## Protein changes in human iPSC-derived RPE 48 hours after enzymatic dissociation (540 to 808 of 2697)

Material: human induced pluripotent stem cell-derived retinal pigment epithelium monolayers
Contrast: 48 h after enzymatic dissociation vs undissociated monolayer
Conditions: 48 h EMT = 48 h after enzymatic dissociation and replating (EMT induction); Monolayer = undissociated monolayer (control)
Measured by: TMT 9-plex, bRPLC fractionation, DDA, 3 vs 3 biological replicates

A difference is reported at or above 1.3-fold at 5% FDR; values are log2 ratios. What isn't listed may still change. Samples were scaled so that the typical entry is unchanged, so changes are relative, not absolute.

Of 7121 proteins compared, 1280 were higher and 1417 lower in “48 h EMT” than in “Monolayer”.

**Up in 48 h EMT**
symbol,protein,log2 ratio
CPSF3,Cleavage and polyadenylation specificity factor subunit 3,+0.9
NOL7,U3 small nucleolar RNA-associated protein NOL7,+0.9
KMT2B,Histone-lysine N-methyltransferase 2B,+0.9
ITGB6,Integrin beta-6,+0.8
ENAH,Protein enabled homolog,+0.8
DNTTIP2,Deoxynucleotidyltransferase terminal-interacting protein 2,+0.8
METAP1,Methionine aminopeptidase 1,+0.8
IDI1,Isopentenyl-diphosphate Delta-isomerase 1,+0.8
ZC3H8,Zinc finger CCCH domain-containing protein 8,+0.8
SMS,Spermine synthase,+0.8
PSME3IP1,PSME3-interacting protein,+0.8
ANXA2/ANXA2P2,Annexin A2,+0.8
NPR3,Atrial natriuretic peptide receptor 3,+0.8
GALNT7,N-acetylgalactosaminyltransferase 7,+0.8
DHPS,Deoxyhypusine synthase,+0.8
BCCIP,BRCA2 and CDKN1A-interacting protein,+0.8
EEF1G,Elongation factor 1-gamma,+0.8
FAM83G,Protein FAM83G,+0.8
RSL1D1,Ribosomal L1 domain-containing protein 1,+0.8
RPL18,Large ribosomal subunit protein eL18,+0.8
FSIP2,Fibrous sheath-interacting protein 2,+0.8
NUDC,Nuclear migration protein nudC,+0.8
MRTO4,mRNA turnover protein 4 homolog,+0.8
TDP2,Tyrosyl-DNA phosphodiesterase 2,+0.8
SCD,Stearoyl-CoA desaturase,+0.8
PDLIM7,PDZ and LIM domain protein 7,+0.8
UTP15,U3 small nucleolar RNA-associated protein 15 homolog,+0.8
PPM1G,Protein phosphatase 1G,+0.8
ASNS,Asparagine synthetase [glutamine-hydrolyzing],+0.8
RPL15,Large ribosomal subunit protein eL15,+0.8
MTCL2,Microtubule cross-linking factor 2,+0.8
CCN3,CCN family member 3,+0.8
PRPF18,Pre-mRNA-splicing factor 18,+0.8
NGDN,Neuroguidin,+0.8
PNP,Purine nucleoside phosphorylase,+0.8
RPL27,Large ribosomal subunit protein eL27,+0.8
NAA10,N-alpha-acetyltransferase 10,+0.8
ABLIM2,Actin-binding LIM protein 2,+0.8
HEATR3,HEAT repeat-containing protein 3,+0.8
CCDC144A/CCDC144NL/CCDC144BP/…,Coiled-coil domain-containing protein 144A,+0.8
MYBBP1A,Myb-binding protein 1A,+0.8
ZNF106,Zinc finger protein 106,+0.8
FHL3,Four and a half LIM domains protein 3,+0.8
POLR1E,DNA-directed RNA polymerase I subunit RPA49,+0.8
ZDHHC7,Palmitoyltransferase ZDHHC7,+0.8
NAF1,H/ACA ribonucleoprotein complex non-core subunit NAF1,+0.8
AMOTL2,Angiomotin-like protein 2,+0.8
STK10,Serine/threonine-protein kinase 10,+0.8
RNF181,E3 ubiquitin-protein ligase RNF181,+0.8
MEN1,Menin,+0.8
MCMBP,Mini-chromosome maintenance complex-binding protein,+0.8
NRBP1,Nuclear receptor-binding protein,+0.8
MVP,Major vault protein,+0.8
LUZP1,Leucine zipper protein 1,+0.8
IPO7,Importin-7,+0.8
KPNA3,Importin subunit alpha-4,+0.8
ZWILCH,Protein zwilch homolog,+0.8
RANGAP1,Ran GTPase-activating protein 1,+0.8
ABCF2,ATP-binding cassette sub-family F member 2,+0.8
ZBTB40,Zinc finger and BTB domain-containing protein 40,+0.8
ADSS2,Adenylosuccinate synthetase isozyme 2,+0.8
LTV1,Protein LTV1 homolog,+0.8
SERPINB8,Serpin B8,+0.8
NUDT1,Oxidized purine nucleoside triphosphate hydrolase,+0.8
PWP2,Periodic tryptophan protein 2 homolog,+0.8
YTHDC2,3'-5' RNA helicase YTHDC2,+0.8
ZYX,Zyxin,+0.8
PRMT1,Protein arginine N-methyltransferase 1,+0.8
ERICH5,Glutamate-rich protein 5,+0.8
MAGED1,Melanoma-associated antigen D1,+0.8
CLDN11,Claudin-11,+0.8
HAUS6,HAUS augmin-like complex subunit 6,+0.8
TANGO6,Transport and Golgi organization protein 6 homolog,+0.8
POLD2,DNA polymerase delta subunit 2,+0.8
TRMT6,tRNA (adenine(58)-N(1))-methyltransferase non-catalytic subunit TRM6,+0.8
PFN1,Profilin-1,+0.8
POLD1,DNA polymerase delta catalytic subunit,+0.8
BAZ1A,Bromodomain adjacent to zinc finger domain protein 1A,+0.8
NOP2,28S rRNA (cytosine(4447)-C(5))-methyltransferase,+0.8
DSN1,Kinetochore-associated protein DSN1 homolog,+0.8
ATP1B3,Sodium/potassium-transporting ATPase subunit beta-3,+0.8
HYPK,Huntingtin-interacting protein K,+0.8
AGPS,"Alkyldihydroxyacetonephosphate synthase, peroxisomal",+0.8
NOP16,Nucleolar protein 16,+0.8
CD274,Programmed cell death 1 ligand 1,+0.8
WDR4,tRNA (guanine-N(7)-)-methyltransferase non-catalytic subunit WDR4,+0.8
DRG1,Developmentally-regulated GTP-binding protein 1,+0.8
COL6A6,Collagen alpha-6(VI) chain,+0.8
DCTPP1,dCTP pyrophosphatase 1,+0.8
BAIAP2L1,BAR/IMD domain-containing adapter protein 2-like 1,+0.8
LRRC8E,Volume-regulated anion channel subunit LRRC8E,+0.8
EZH2,Histone-lysine N-methyltransferase EZH2,+0.8
HNRNPAB,Heterogeneous nuclear ribonucleoprotein A/B,+0.8
RPL27A,Large ribosomal subunit protein uL15,+0.8
EHD1,EH domain-containing protein 1,+0.8
HMOX2,Heme oxygenase 2,+0.8
FSAF1,40S small subunit processome assembly factor 1,+0.8
PTPRJ,Receptor-type tyrosine-protein phosphatase eta,+0.8
CEBPZ,CCAAT/enhancer-binding protein zeta,+0.8
PARP4,Protein mono-ADP-ribosyltransferase PARP4,+0.8
S100A6,Protein S100-A6,+0.8
CLUH,Clustered mitochondria protein homolog,+0.7
CBS,Cystathionine beta-synthase,+0.7
ATXN10,Ataxin-10,+0.7
SUZ12,Polycomb protein SUZ12,+0.7
FTSJ3,pre-rRNA 2'-O-ribose RNA methyltransferase FTSJ3,+0.7
ARK2N,Protein ARK2N,+0.7
EIF6,Eukaryotic translation initiation factor 6,+0.7
CSDE1,Cold shock domain-containing protein E1,+0.7
EIF5B,Eukaryotic translation initiation factor 5B,+0.7
DOP1B,Protein DOP1B,+0.7
CDV3,Protein CDV3 homolog,+0.7
NLRP2,"NACHT, LRR and PYD domains-containing protein 2",+0.7
BAG2,BAG family molecular chaperone regulator 2,+0.7
FASN,Fatty acid synthase,+0.7
EIF2S3/EIF2S3B,Eukaryotic translation initiation factor 2 subunit 3,+0.7
GNL2,Nucleolar GTP-binding protein 2,+0.7
TARS1,"Threonine--tRNA ligase 1, cytoplasmic",+0.7
RTF2,Replication termination factor 2,+0.7
CD151,CD151 antigen,+0.7
DDX18,ATP-dependent RNA helicase DDX18,+0.7
AJUBA,LIM domain-containing protein ajuba,+0.7
TRIM9,E3 ubiquitin-protein ligase TRIM9,+0.7
NOSIP,Nitric oxide synthase-interacting protein,+0.7
RPL14,Large ribosomal subunit protein eL14,+0.7
TRMT44,Probable tRNA (uracil-O(2)-)-methyltransferase,+0.7
ELOVL1,Very long chain fatty acid elongase 1,+0.7
NR2C2AP,Nuclear receptor 2C2-associated protein,+0.7
CBFB,Core-binding factor subunit beta,+0.7
NOP53,Ribosome biogenesis protein NOP53,+0.7
NRDC,Nardilysin,+0.7
DDX27,Probable ATP-dependent RNA helicase DDX27,+0.7
UTP3,Something about silencing protein 10,+0.7
RPL32,Large ribosomal subunit protein eL32,+0.7
PTMA,Prothymosin alpha,+0.7

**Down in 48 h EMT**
gene name,description,log2 ratio
ERMN,Ermin,-0.9
FAAH,Fatty-acid amide hydrolase 1,-0.9
WHR1,Winged helix repair factor 1,-0.9
LAMP2,Lysosome-associated membrane glycoprotein 2,-0.9
DCT,L-dopachrome tautomerase,-0.9
HSPG2,Basement membrane-specific heparan sulfate proteoglycan core protein,-0.9
INSR,Insulin receptor,-0.9
DNMT3A,DNA (cytosine-5)-methyltransferase 3A,-0.9
PSAP,Prosaposin,-0.9
CD63,CD63 antigen,-0.9
NPC2,NPC intracellular cholesterol transporter 2,-0.9
TGFB2,Transforming growth factor beta-2 proprotein,-0.9
TSPAN7,Tetraspanin-7,-0.9
PRDX4,Peroxiredoxin-4,-0.9
ADHFE1,"Hydroxyacid-oxoacid transhydrogenase, mitochondrial",-0.9
SLC6A15,Sodium-dependent neutral amino acid transporter B(0)AT2,-0.9
ARHGEF37,Rho guanine nucleotide exchange factor 37,-0.9
TAX1BP1,Tax1-binding protein 1,-0.9
ATP8A1,Phospholipid-transporting ATPase IA,-0.9
NOTCH1,Neurogenic locus notch homolog protein 1,-0.9
CREG1,Protein CREG1,-0.9
RDH5,Retinol dehydrogenase 5,-0.9
SLC2A13,Proton myo-inositol cotransporter,-0.9
TECPR1,Tectonin beta-propeller repeat-containing protein 1,-0.9
POSTN,Periostin,-0.9
QPRT,Nicotinate-nucleotide pyrophosphorylase [carboxylating],-0.9
GPX4,Phospholipid hydroperoxide glutathione peroxidase GPX4,-0.9
MANBA,Beta-mannosidase,-0.9
CHDH,"Choline dehydrogenase, mitochondrial",-0.9
PTPRS,Receptor-type tyrosine-protein phosphatase S,-0.9
RHBDD3,Rhomboid domain-containing protein 3,-0.9
RHOB,Rho-related GTP-binding protein RhoB,-0.9
SGCB,Beta-sarcoglycan,-0.9
MYH7,Myosin-7,-0.9
ARL8A,ADP-ribosylation factor-like protein 8A,-0.9
COX17,Cytochrome c oxidase copper chaperone,-0.9
NAGLU,Alpha-N-acetylglucosaminidase,-0.9
PRDX3,"Thioredoxin-dependent peroxide reductase, mitochondrial",-0.9
GNAZ,Guanine nucleotide-binding protein G(z) subunit alpha,-0.9
PLEKHB1,Pleckstrin homology domain-containing family B member 1,-0.9
FOLR1,Folate receptor alpha,-0.9
AGA,N(4)-(beta-N-acetylglucosaminyl)-L-asparaginase,-0.9
ACSS1,"Acetyl-coenzyme A synthetase 2-like, mitochondrial",-0.9
PPFIBP2,Liprin-beta-2,-0.9
RBP1,Retinol-binding protein 1,-0.9
SCARB2,Lysosome membrane protein 2,-0.9
LDHD,"Probable D-lactate dehydrogenase, mitochondrial",-0.9
FTH1,Ferritin heavy chain,-0.9
GNAO1,Guanine nucleotide-binding protein G(o) subunit alpha,-0.9
CENPC,Centromere protein C,-0.9
LEPROTL1,Leptin receptor overlapping transcript-like 1,-0.9
TSPAN3,Tetraspanin-3,-0.9
TANC2,Protein TANC2,-0.9
RABGAP1L,Rab GTPase-activating protein 1-like,-0.9
COL9A2,Collagen alpha-2(IX) chain,-0.9
RLBP1,Retinaldehyde-binding protein 1,-0.9
B3GNT9,"UDP-GlcNAc:betaGal beta-1,3-N-acetylglucosaminyltransferase 9",-0.9
ADD3,Gamma-adducin,-0.8
DPYD,Dihydropyrimidine dehydrogenase [NADP(+)],-0.8
SEMA3C,Semaphorin-3C,-0.8
ADGRL3,Adhesion G protein-coupled receptor L3,-0.8
SLC17A5,Sialin,-0.8
P2RX4,P2X purinoceptor 4,-0.8
MAN2B1,Lysosomal alpha-mannosidase,-0.8
SOD1,Superoxide dismutase [Cu-Zn],-0.8
IGFBP7,Insulin-like growth factor-binding protein 7,-0.8
JCAD,Junctional cadherin 5-associated protein,-0.8
RNASET2,Ribonuclease T2,-0.8
NCAM1,Neural cell adhesion molecule 1,-0.8
LSR,Lipolysis-stimulated lipoprotein receptor,-0.8
NAV3,Neuron navigator 3,-0.8
SLIT2,Slit homolog 2 protein,-0.8
OTX2,Homeobox protein OTX2,-0.8
TTYH3,Protein tweety homolog 3,-0.8
MYO7A,Unconventional myosin-VIIa,-0.8
GNA13,Guanine nucleotide-binding protein subunit alpha-13,-0.8
PLD3,5'-3' exonuclease PLD3,-0.8
PIK3CB,"Phosphatidylinositol 4,5-bisphosphate 3-kinase catalytic subunit beta isoform",-0.8
DAAM2,Disheveled-associated activator of morphogenesis 2,-0.8
GAB1,GRB2-associated-binding protein 1,-0.8
ITM2B,Integral membrane protein 2B,-0.8
SCAMP5,Secretory carrier-associated membrane protein 5,-0.8
EPB41L4B,Band 4.1-like protein 4B,-0.8
TSPAN8,Tetraspanin-8,-0.8
SPON1,Spondin-1,-0.8
PDIA2,Protein disulfide-isomerase A2,-0.8
MAOB,Amine oxidase [flavin-containing] B,-0.8
PHYHD1,Phytanoyl-CoA dioxygenase domain-containing protein 1,-0.8
SP4,Transcription factor Sp4,-0.8
ITGB4,Integrin beta-4,-0.8
TSPAN13,Tetraspanin-13,-0.8
SLC26A11,Sodium-independent sulfate anion transporter,-0.8
COLEC12,Collectin-12,-0.8
PRCP,Lysosomal Pro-X carboxypeptidase,-0.8
CRELD1,Protein disulfide isomerase CRELD1,-0.8
SIAE,Sialate O-acetylesterase,-0.8
SNTB1,Beta-1-syntrophin,-0.8
HEXA,Beta-hexosaminidase subunit alpha,-0.8
SESN3,Sestrin-3,-0.8
LOXL1,Lysyl oxidase homolog 1,-0.8
HIBADH,"3-hydroxyisobutyrate dehydrogenase, mitochondrial",-0.8
GSTM2,Glutathione S-transferase Mu 2,-0.8
ALDH6A1,"Methylmalonate-semialdehyde/malonate-semialdehyde dehydrogenase [acylating], mitochondrial",-0.8
OSBPL1A,Oxysterol-binding protein-related protein 1,-0.8
CTBS,Di-N-acetylchitobiase,-0.8
NRBP2,Nuclear receptor-binding protein 2,-0.8
TIMM8A,Mitochondrial import inner membrane translocase subunit Tim8 A,-0.8
BTN3A3/BTN3A1,Butyrophilin subfamily 3 member A3,-0.8
CEP350,Centrosome-associated protein 350,-0.8
CES1,Liver carboxylesterase 1,-0.8
GDF15,Growth/differentiation factor 15,-0.8
TRPV4,Transient receptor potential cation channel subfamily V member 4,-0.8
BTD,Biotinidase,-0.8
TSKU,Tsukushi,-0.8
RAB27A,Ras-related protein Rab-27A,-0.8
LAMP1,Lysosome-associated membrane glycoprotein 1,-0.8
EPB41,Protein 4.1,-0.8
TMEM192,Transmembrane protein 192,-0.8
EPHB3,Ephrin type-B receptor 3,-0.8
LHPP,Phospholysine phosphohistidine inorganic pyrophosphate phosphatase,-0.8
SERINC1,Serine incorporator 1,-0.8
ALDH1A3,Retinaldehyde dehydrogenase 3,-0.8
CBR4,3-oxoacyl-[acyl-carrier-protein] reductase,-0.8
NHLRC3,NHL repeat-containing protein 3,-0.8
CP,Ceruloplasmin,-0.8
PLEKHA7,Pleckstrin homology domain-containing family A member 7,-0.8
LGMN,Legumain,-0.8
SLC44A1,Choline transporter-like protein 1,-0.8
GRAMD2B,GRAM domain-containing protein 2B,-0.8
PTPRD,Receptor-type tyrosine-protein phosphatase delta,-0.8
STOM,Stomatin,-0.8
C1QTNF5,Complement C1q tumor necrosis factor-related protein 5,-0.8
ABCB6,ATP-binding cassette sub-family B member 6,-0.8
TNFRSF1A,Tumor necrosis factor receptor superfamily member 1A,-0.8